Title: CPD, Carboxypeptidase D in Gallus gallus [E1BYS4]

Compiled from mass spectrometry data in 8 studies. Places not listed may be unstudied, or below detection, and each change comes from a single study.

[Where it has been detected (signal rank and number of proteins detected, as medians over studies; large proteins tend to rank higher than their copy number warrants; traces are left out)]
- bursa of Fabricius (Gallus gallus with Reticuloendotheliosis virus): rank 640 of 5600 (1 study)
- chondrogenic micromass culture: rank 1900 of 5900 (1 study)
- brain: rank 2400 of 6300 (1 study)
- embryonic fibroblasts: rank 1500 of 2300 (1 study)
- DT40 cells: rank 3400 of 6100 (1 study)
- midbrain: rank 3400 of 5800 (1 study)
- liver: rank 3400 of 5300 (1 study)

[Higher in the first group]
- day 6 vs day 1 of chondrogenic culture [chondrogenic micromass cultures from chicken embryonic limb bud chondroprogenitor cells]: 1.7× (n=3)

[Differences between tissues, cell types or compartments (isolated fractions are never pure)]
- migrasomes (collagen) vs cell body [Gallus gallus embryo cells]: 2.9× higher (n=3)
- migrasomes (trypsin) vs cell body [Gallus gallus embryo cells]: 2.8× higher (n=2)